== OsMCP (Moco containing protein), Oryza sativa ==

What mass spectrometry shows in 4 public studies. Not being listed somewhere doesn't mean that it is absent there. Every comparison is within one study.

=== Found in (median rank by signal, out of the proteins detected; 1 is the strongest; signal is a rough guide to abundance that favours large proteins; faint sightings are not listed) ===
  leaf | rank 1200 of 8200 (2 studies, 820 to 1500)
  shoot (Oryza sativa with Rhizoctonia solani) | rank 1200 of 4300 (1 study)
  seedling | rank 1300 of 4200 (1 study)
  shoot | rank 1500 of 4300 (1 study)